Neurospora crassa NCU00879 (Serine-threonine kinase receptor-associated protein)

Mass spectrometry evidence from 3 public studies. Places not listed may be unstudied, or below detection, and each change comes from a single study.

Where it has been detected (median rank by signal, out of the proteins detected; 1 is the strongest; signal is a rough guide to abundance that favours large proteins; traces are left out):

• conidia [#660 of 3600 (1 study)]
• mycelium [#1000 of 3600 (1 study)]
• cultured cells [#1700 of 3200 (2 studies, 1600 to 1700)]